## Mitochondrial intermembrane space import and assembly protein 40 (Chchd4), Rattus norvegicus [Q5BJN5]

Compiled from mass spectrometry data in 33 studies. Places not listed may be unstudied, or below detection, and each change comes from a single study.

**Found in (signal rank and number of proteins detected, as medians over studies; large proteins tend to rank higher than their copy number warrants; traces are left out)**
- atrial cardiomyocytes	#950 of 4400 (1 study)
- right ventricle	#1700 of 5300 (1 study)
- heart	#1600 of 4400 (5 studies, 1000 to 4400)
- left ventricle	#1900 of 5400 (1 study)
- cerebral cortex	#1700 of 3900 (1 study)
- liver	#1600 of 3500 (4 studies, 1400 to 2600)
- kidney tubules	#2100 of 5900 (1 study)
- glomerulus	#2200 of 6200 (1 study)
- heart left ventricle	#1800 of 3300 (2 studies, 1500 to 2200)
- spinal cord	#2200 of 4600 (2 studies, 2000 to 2300)
- left atrium	#2600 of 5600 (1 study)
- right atrium	#2600 of 5700 (1 study)
- INS-1 cells	#2400 of 4600 (1 study)
- hippocampus	#2500 of 4800 (3 studies, 1500 to 3900)
- medial amygdala	#2400 of 4500 (1 study)
- submandibular gland	#2500 of 4700 (1 study)
- primitive heart tube	#3100 of 7100 (1 study)
- nucleus accumbens	#2900 of 5900 (2 studies, 2700 to 3200)
- lateral septum	#2400 of 3800 (1 study)
- medial prefrontal cortex	#2800 of 4500 (1 study)
- heart primordium	#3700 of 7200 (1 study)
- bone marrow mesenchymal stromal cells	#3800 of 7300 (1 study)
- brain	#3500 of 6100 (2 studies, 2100 to 5000)
- neurointermediate lobe of pituitary	#4800 of 7400 (2 studies, 4600 to 5000)

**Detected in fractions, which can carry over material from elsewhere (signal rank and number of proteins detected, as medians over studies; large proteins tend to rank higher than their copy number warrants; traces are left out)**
- liver, microsomes	#1100 of 5400 (1 study)

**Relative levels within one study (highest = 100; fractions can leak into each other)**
- right ventricle 100, left ventricle 84, right atrium 46, left atrium 45
- angiotumoroids 100, microvascular fragment spheroids 78, tumor cell spheroids 44

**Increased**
- angiotumoroid (tumor cells plus microvascular fragments) vs tumor cell spheroid, in angiotumoroids of primary rat breast tumor cells co-cultured with adipose-derived microvascular fragments in low-attachment culture vs spheroids of primary rat breast tumor cells grown in low-attachment culture: 2.2-fold (n=4)
- 1 day of differentiation vs undifferentiated myoblasts, in membrane-enriched fraction of rat L6 myoblast cell line differentiated into myotubes: 1.3-fold (n=3)
- 3 days of differentiation vs undifferentiated myoblasts, in membrane-enriched fraction of rat L6 myoblast cell line differentiated into myotubes: 1.7-fold (n=3)
- high-dose disulfiram vs control diet, in liver of adult male Sprague-Dawley rats fed a standard diet: 1.7-fold (n=8)

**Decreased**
- pregnancy (day 18 of gestation) vs non-pregnant, in liver of adult female Wistar rats: 1.6-fold (n=7)

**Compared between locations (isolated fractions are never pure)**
- left atrium vs left ventricle, in heart tissue of rats: 1.7-fold lower (n=3)
- right atrium vs right ventricle, in heart tissue of rats: 2.2-fold lower (n=3)